== Pnmt (Phenylethanolamine N-methyltransferase) in Mus musculus [P40935] ==

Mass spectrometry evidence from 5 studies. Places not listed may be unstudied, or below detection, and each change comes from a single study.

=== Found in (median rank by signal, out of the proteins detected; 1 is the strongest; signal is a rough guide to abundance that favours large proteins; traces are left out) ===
• sperm	#2500 of 4600 (2 studies, 2300 to 2700)
• lung	#4000 of 9400 (2 studies, 1800 to 6300)

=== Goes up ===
• NP-40 soluble fraction of left ventricles of 14-17 week old mice | Rbm20 P635L knock-in vs wild type | 1.7-fold (n=6)
• NP-40 soluble fraction of left ventricles of 14-17 week old mice | Rbm20 R636Q knock-in vs wild type | 1.5-fold (n=6)